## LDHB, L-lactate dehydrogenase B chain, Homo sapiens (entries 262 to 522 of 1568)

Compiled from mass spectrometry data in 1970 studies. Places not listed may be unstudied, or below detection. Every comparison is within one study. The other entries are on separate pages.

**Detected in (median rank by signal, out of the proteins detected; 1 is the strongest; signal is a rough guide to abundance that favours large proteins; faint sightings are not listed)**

  DAOY cells [#56 of 5900 (2 studies, 42 to 69)]
  pluripotent stem cell-derived neurons [#46 of 4100 (1 study)]
  SQ20B cells [#41 of 3200 (1 study)]
  medulla oblongata [#39 of 2900 (1 study)]
  ReN-derived astrocytes [#35 of 2300 (1 study)]
  JeKo-1 cells [#54 of 5500 (1 study)]
  vertebra [#55 of 5700 (1 study)]
  3D intestinal model [#24 of 1100 (1 study)]
  tumor pericytes [#55 of 5600 (1 study)]
  GP2d cells [#58 of 6200 (1 study)]
  kidney tubulointerstitium [#61 of 6800 (1 study)]
  hippocampus [#48 of 4100 (3 studies, 38 to 61)]
  neurons [#57 of 5800 (1 study)]
  SW48 cells [#44 of 3400 (1 study)]
  leukemic stem/progenitor cells [#67 of 7800 (1 study)]
  C-33 A cells [#28 of 1400 (1 study)]
  ovarian tumor [#66 of 7300 (3 studies, 34 to 96)]
  U-87 MG cells [#56 of 5200 (4 studies, 28 to 71)]
  iPSC-derived cardiomyocytes [#52 of 4600 (8 studies, middle half 38 to 110)]
  KM12L4a cells [#58 of 5600 (1 study)]
  cerebral cortex [#53 of 4600 (6 studies, 12 to 140)]
  THP-1 macrophages [#54 of 4800 (11 studies, middle half 44 to 97)]
  MOLM-13 cells [#54 of 4800 (4 studies, 49 to 96)]
  OMM2.3 cells [#45 of 3300 (1 study)]
  AML cells [#60 of 5800 (4 studies, 27 to 100)]
  teratoma [#46 of 3400 (1 study)]
  neural progenitor cells [#50 of 4000 (6 studies, 3 to 110)]
  Caki-2 cells [#36 of 2100 (2 studies, 27 to 45)]
  D283 Med cells [#77 of 9600 (1 study)]
  BeWo b30 cells [#50 of 4000 (1 study)]
  RPTEC/TERT1 cells [#50 of 4000 (1 study)]
  medulloblastoma tumor [#72 of 8300 (1 study)]
  A549-ACE2 cells (Homo sapiens with Severe acute respiratory syndrome-related coronavirus) [#60 of 5700 (1 study)]
  CD34+ bone marrow cells [#51 of 4100 (1 study)]
  U-937 cells [#56 of 4900 (7 studies, 8 to 93)]
  ML-2 cells [#61 of 5800 (1 study)]
  SUIT-2 cells [#38 of 2300 (2 studies, 36 to 41)]
  SUM159PT cells [#60 of 5600 (6 studies, 27 to 240)]
  melanoma [#69 of 7300 (3 studies, 11 to 84)]
  colon organoids [#47 of 3300 (3 studies, 42 to 52)]
  thymus [#45 of 3100 (1 study)]
  SKM-1 cells [#63 of 6000 (1 study)]
  glioblastoma tumor [#46 of 3100 (1 study)]
  3D intestinal model (Homo sapiens with Entamoeba histolytica) [#29 of 1200 (1 study)]
  SK-MEL-28 cells [#69 of 7000 (2 studies, 37 to 100)]
  myocardium [#44 of 2800 (1 study)]
  kidney endothelial cells [#77 of 8500 (1 study)]
  AGS cells [#61 of 5300 (3 studies, 46 to 63)]
  platelets [#47 of 3100 (7 studies, 35 to 160)]
  enteroids [#67 of 6300 (1 study)]
  pericytes (Homo sapiens with Human immunodeficiency virus 1 with Severe acute respiratory syndrome coronavirus 2) [#68 of 6500 (1 study)]
  choroid plexus organoids [#67 of 6300 (1 study)]
  BT12 cells [#41 of 2400 (1 study)]
  SCC13 cells [#56 of 4400 (1 study)]
  BxPC-3 cells [#46 of 2800 (4 studies, 35 to 63)]
  brain [#53 of 3800 (7 studies, 19 to 98)]
  iPSC-derived podocytes [#50 of 3400 (1 study)]
  H1688 cells [#40 of 2200 (1 study)]
  cortical organoids [#60 of 4800 (5 studies, 11 to 170)]
  NUGC cells [#41 of 2200 (1 study)]
  high-grade glioma [#51 of 3500 (2 studies, 44 to 58)]
  SCC61 cells [#50 of 3300 (1 study)]
  PC-3 and PC-3M cells [#45 of 2600 (1 study)]
  RCC4 cells [#70 of 6300 (1 study)]
  UPMM3 cells [#50 of 3200 (1 study)]
  HUVEC [#69 of 6000 (7 studies, 31 to 120)]
  meninges [#47 of 2800 (2 studies, 42 to 52)]
  cardiac endothelial cells [#82 of 8400 (1 study)]
  interventricular septum [#66 of 5400 (1 study)]
  pericytes (Homo sapiens with Severe acute respiratory syndrome coronavirus 2) [#73 of 6500 (1 study)]
  differentiated SH-SY5Y cells [#33 of 1300 (1 study)]
  MCF10A cells [#53 of 3400 (11 studies, middle half 35 to 88)]
  UPMD2 cells [#51 of 3200 (1 study)]
  UPMM2 cells [#50 of 3000 (1 study)]
  frontal lobe [#50 of 3000 (1 study)]
  MOLT-4 cells [#69 of 5600 (2 studies, 22 to 120)]
  CD4+ T cells [#48 of 2700 (5 studies, 19 to 270)]
  A549 cells (Homo sapiens with Simian adenovirus Y25 with Severe acute respiratory syndrome coronavirus 2) [#74 of 6400 (1 study)]
  endothelial colony forming cells [#85 of 8300 (1 study)]
  intestinal epithelial cell monolayers [#69 of 5500 (1 study)]
  IMR-90 cells [#81 of 7500 (1 study)]
  reticulocytes [#32 of 1200 (1 study)]
  induced hepatocytes [#72 of 5900 (1 study)]
  lung endothelial cells [#87 of 8500 (1 study)]
  iPSC-derived macrophages [#64 of 4500 (4 studies, 36 to 190)]
  A549 cells (Homo sapiens with Severe acute respiratory syndrome coronavirus 2) [#60 of 4100 (4 studies, 48 to 90)]
  SK-MEL-239 cells [#65 of 4700 (1 study)]
  red blood cells [#21 of 490 (9 studies, middle half 19 to 39)]
  OCI cells [#51 of 2900 (1 study)]
  bone marrow [#59 of 3800 (2 studies, 41 to 77)]
  H292 cells [#39 of 1700 (1 study)]
  ECRF24 cells [#55 of 3300 (1 study)]
  umbilical cord blood [#45 of 2200 (1 study)]
  low-grade serous ovarian cancer cells [#56 of 3400 (1 study)]
  H460 cells [#66 of 4800 (2 studies, 11 to 120)]
  MDA-MB-436 cells [#39 of 1600 (1 study)]
  giant cell tumor of bone cells [#81 of 7000 (1 study)]
  umbilical vein endothelial cells [#62 of 4100 (6 studies, 36 to 120)]
  143B cells [#65 of 4500 (1 study)]
  DKFZ-BT40 cells [#73 of 5600 (1 study)]
  right atrial appendage [#61 of 3900 (1 study)]
  adipocytes [#60 of 3700 (2 studies, 24 to 95)]
  bone marrow leukemic blasts [#46 of 2200 (1 study)]
  OVCAR-3 cells [#85 of 7300 (3 studies, 31 to 170)]
  right atrium [#72 of 5200 (2 studies, 41 to 100)]
  bone marrow plasma cells [#70 of 4900 (2 studies, 36 to 100)]
  pancreatic cancer cell lines [#59 of 3500 (1 study)]
  keratinocytes [#64 of 4100 (6 studies, 44 to 730)]
  WaGa cells (Homo sapiens with Merkel cell polyomavirus) [#65 of 4200 (1 study)]
  KG-1a cells [#78 of 6000 (1 study)]
  iPSC-derived astrocytes (Homo sapiens with JC polyomavirus) [#88 of 7600 (1 study)]
  granulosa cells [#64 of 4000 (4 studies, 36 to 84)]
  LN-229 cells [#45 of 2000 (2 studies, 41 to 49)]
  heart [#50 of 2400 (6 studies, 26 to 95)]
  anterior lens capsule [#75 of 5500 (1 study)]
  SU.86.86 cells [#91 of 7900 (1 study)]
  786-O cells [#24 of 550 (3 studies, 10 to 25)]
  aortic endothelial cells [#80 of 6100 (2 studies, 80 to 81)]
  LN-18 cells [#49 of 2300 (1 study)]
  HCC38 cells [#32 of 960 (1 study)]
  liver endothelial cells [#95 of 8400 (1 study)]
  TEX cells [#85 of 6800 (1 study)]
  subcutaneous adipose tissue [#58 of 3100 (4 studies, 29 to 100)]
  LNCaP AI cells [#85 of 6700 (1 study)]
  NALM-6 cells [#94 of 8100 (1 study)]
  adipose tissue mast cells [#57 of 3000 (1 study)]
  blood outgrowth endothelial cells [#96 of 8300 (1 study)]
  PC-3 cells [#74 of 4900 (10 studies, middle half 72 to 81)]
  astrocytes [#67 of 4000 (3 studies, 56 to 120)]
  PANC-1 cells [#66 of 3800 (10 studies, middle half 58 to 78)]
  HLE-B3 cells [#73 of 4600 (1 study)]
  pluripotent stem cells [#81 of 5600 (1 study)]
  bone marrow stromal cells [#58 of 2800 (2 studies, 39 to 76)]
  iPSC-derived microglia [#75 of 4800 (4 studies, 23 to 130)]
  HMEC-1 cells [#63 of 3300 (1 study)]
  differentiated neural progenitor cells [#84 of 5900 (1 study)]
  A431 cells [#86 of 6200 (4 studies, 53 to 160)]
  gingival fibroblasts (Homo sapiens with Human alphaherpesvirus 1) [#79 of 5200 (1 study)]
  white matter [#49 of 2000 (6 studies, 28 to 210)]
  T2 cells [#76 of 4700 (1 study)]
  CHP-212 cells [#49 of 1900 (1 study)]
  PNT1A cells [#82 of 5300 (1 study)]
  kidney cortex [#63 of 3100 (3 studies, 11 to 300)]
  HFF-1 cells [#78 of 4700 (4 studies, 40 to 110)]
  visceral adipose tissue [#54 of 2300 (3 studies, 27 to 110)]
  iPSC-derived cardiac cells [#95 of 6800 (1 study)]
  OE33 cells [#78 of 4600 (2 studies, 54 to 100)]
  peripheral blood leukemia cells [#87 of 5600 (3 studies, 84 to 140)]
  RPE1 cells [#63 of 3000 (6 studies, 32 to 140)]
  brain microvascular endothelial cells [#81 of 4900 (5 studies, 28 to 84)]
  KMS-34 cells [#80 of 4700 (1 study)]
  OKF6/TERT1 cells [#76 of 4100 (1 study)]
  iPSC-derived neural cells [#110 of 8300 (1 study)]
  THP-1 macrophages (Homo sapiens with Vaccinia virus) [#100 of 7200 (1 study)]
  MO3.13 cells [#51 of 1800 (4 studies, 4 to 76)]
  astrocytes (Homo sapiens with Severe acute respiratory syndrome coronavirus 2) [#89 of 5600 (1 study)]
  Ishikawa cells [#88 of 5400 (2 studies, 38 to 140)]
  CHLA-266 cells [#63 of 2700 (1 study)]
  skin-derived mast cells [#77 of 4100 (1 study)]
  cultured breast cell line [#100 of 6900 (1 study)]
  bone marrow mesenchymal progenitor cells [#72 of 3500 (1 study)]
  LNCaP cells [#86 of 5000 (8 studies, middle half 34 to 110)]
  skull bone marrow [#81 of 4300 (1 study)]
  glioblastoma cells [#74 of 3600 (7 studies, 28 to 130)]
  renal proximal tubular epithelial cells (Homo sapiens with BK polyomavirus) [#110 of 7500 (1 study)]
  bladder cancer cell lines [#87 of 4900 (1 study)]
  kidney tubules [#88 of 5000 (1 study)]
  myotubes [#63 of 2500 (3 studies, 32 to 260)]
  temporal lobe [#77 of 3800 (1 study)]
  renal proximal tubular epithelial cells [#110 of 7500 (1 study)]
  Calu-3 cells [#110 of 7400 (2 studies, 24 to 190)]
  U251 cells [#93 of 5400 (3 studies, 32 to 99)]
  lymphoblastoid cells [#76 of 3600 (2 studies, 74 to 78)]
  P12-ICHIKAWA cells [#73 of 3300 (1 study)]
  KGN cells [#81 of 4100 (3 studies, 81 to 180)]
  Burkitt lymphoma tumor [#89 of 4900 (1 study)]
  HFF-1 cells (Homo sapiens with Human betaherpesvirus 5) [#91 of 5100 (1 study)]
  A549 cells (Homo sapiens with Human adenovirus C serotype 5) [#96 of 5600 (1 study)]
  prostate cancer organoids [#110 of 7100 (1 study)]
  HGEK-16 gingival keratinocytes (Homo sapiens with Aggregatibacter aphrophilus with Aggregatibacter actinomycetemcomitans) [#74 of 3300 (1 study)]
  skin mast cells [#70 of 2900 (1 study)]
  NCH82 cells [#66 of 2600 (1 study)]
  dermal microvascular endothelial cells [#110 of 6700 (2 studies, 19 to 190)]
  endometrium [#82 of 4000 (1 study)]
  SKOV3-IP1 cells [#100 of 6300 (1 study)]
  SW1710 cells [#66 of 2500 (1 study)]
  NCI-H1568 cells [#110 of 7200 (1 study)]
  Merkel cell carcinoma xenograft tumor (Homo sapiens with Mus musculus) [#140 of 11000 (1 study)]
  ACH-3P cells [#67 of 2600 (1 study)]
  KYSE-270 cells [#120 of 8300 (1 study)]
  iPS cells [#77 of 3400 (5 studies, 36 to 140)]
  cancer-associated fibroblasts [#110 of 6700 (2 studies, 73 to 140)]
  iPSC-derived cortical neurons [#98 of 5500 (2 studies, 36 to 160)]
  exocrine pancreas [#100 of 5800 (2 studies, 77 to 130)]
  parietal cortex [#81 of 3700 (1 study)]
  AML blasts [#100 of 5800 (2 studies, 80 to 120)]
  HPNE cells [#68 of 2600 (2 studies, 47 to 90)]
  iPSC-derived neuronal cells [#120 of 7600 (1 study)]
  THP-1 cells (Homo sapiens with Semliki Forest virus) [#95 of 4900 (1 study)]
  HMC3 cells [#120 of 8100 (2 studies, 24 to 220)]
  neuroblastoma cells [#54 of 1600 (3 studies, 36 to 490)]
  MSTO-211H spheroids [#26 of 360 (1 study)]
  trophoblast stem cells [#100 of 5200 (2 studies, 16 to 180)]
  podocytes [#72 of 2700 (2 studies, 45 to 98)]
  SCaBER cells [#100 of 5400 (1 study)]
  pelvis bone marrow [#100 of 5500 (1 study)]
  diffuse intrinsic pontine glioma cells [#71 of 2600 (1 study)]
  brown adipocytes [#77 of 3100 (1 study)]
  MDA-MB-231 cells [#90 of 4200 (39 studies, middle half 50 to 180)]
  thoracic aorta [#120 of 6800 (1 study)]
  HFFF-TERT fibroblasts (Homo sapiens with human cytomegalovirus) [#110 of 5800 (1 study)]
  fibroblasts (Homo sapiens with human cytomegalovirus) [#120 of 6600 (1 study)]
  ovarian carcinoma [#94 of 4400 (1 study)]
  coronary artery endothelial cells [#89 of 3900 (4 studies, 60 to 120)]
  intervertebral disc (Homo sapiens with Mycobacterium tuberculosis) [#53 of 1400 (1 study)]
  pancreatic ductal adenocarcinoma cells [#54 of 1400 (1 study)]
  patient-derived glioblastoma cells [#91 of 4100 (1 study)]
  A549-hACE2 cells [#120 of 6700 (1 study)]
  EBC-1 cells [#100 of 5000 (2 studies, 44 to 160)]
  lentoid bodies [#130 of 8700 (1 study)]
  H4 cells [#100 of 5100 (1 study)]
  PeTa cells [#88 of 3700 (1 study)]
  HGEK-16 gingival keratinocytes (Homo sapiens with Aggregatibacter aphrophilus) [#85 of 3300 (1 study)]
  monocytes (Homo sapiens with Zika virus) [#79 of 2800 (1 study)]
  HGEK-16 gingival keratinocytes [#83 of 3100 (1 study)]
  coronary artery smooth muscle cells [#90 of 3600 (2 studies, 82 to 98)]
  urothelial cells [#130 of 7500 (1 study)]
  HPAF-II cells [#78 of 2700 (3 studies, 72 to 130)]
  Hs68 cells [#51 of 1200 (1 study)]
  soleus muscle [#100 of 4700 (2 studies, 45 to 160)]
  KKU-100 cells [#17 of 130 (1 study)]
  dermal fibroblasts [#110 of 5300 (10 studies, middle half 60 to 150)]
  HUVEC-CS cells [#120 of 5900 (1 study)]
  iPSC-derived endothelial cells [#120 of 6700 (1 study)]
  A549-hACE2 cells (Homo sapiens with Severe acute respiratory syndrome coronavirus 2) [#120 of 6700 (1 study)]
  CFPAC-1 cells [#72 of 2200 (2 studies, 68 to 75)]
  stem cell-derived islets [#100 of 4700 (1 study)]
  epithelial cells [#82 of 2900 (1 study)]
  myoblasts [#80 of 2700 (2 studies, 35 to 130)]
  vertebra bone marrow [#120 of 5400 (1 study)]
  MFM223 and MDA-MB-231 cells [#130 of 6900 (1 study)]
  cardiac microtissue [#90 of 3300 (1 study)]
  urothelial cells (Homo sapiens with BK polyomavirus) [#140 of 7500 (1 study)]
  peripheral blood leukocytes [#100 of 4100 (1 study)]
  cytotrophoblast progenitor cells [#85 of 2900 (1 study)]
  MDA-MB-231-LM2 cells [#120 of 5600 (1 study)]
  KG-1 cells [#120 of 6000 (1 study)]
  cartilage chondrocytes [#89 of 3100 (1 study)]
  tonsil [#96 of 3600 (2 studies, 82 to 110)]
  HFFF2 cells (Homo sapiens with Human betaherpesvirus 5) [#130 of 6800 (1 study)]
  DKFZ-BT66 cells [#120 of 5700 (1 study)]
  Hs 766T cells [#79 of 2400 (2 studies, 69 to 89)]
  dermal lymphatic endothelial cells [#110 of 4600 (1 study)]
  head and neck squamous cell carcinoma tumor [#160 of 9200 (1 study)]
  thyroid gland [#100 of 4000 (3 studies, 80 to 100)]
  hTERT-BJ-5ta fibroblasts [#78 of 2300 (1 study)]
  blood [#50 of 950 (3 studies, 49 to 190)]
  occipital cortex [#100 of 3800 (1 study)]
  skeletal muscle myotubes [#96 of 3400 (2 studies, 34 to 160)]
  NCI-H1650 cells [#95 of 3300 (1 study)]
  skull [#110 of 4200 (2 studies, 60 to 150)]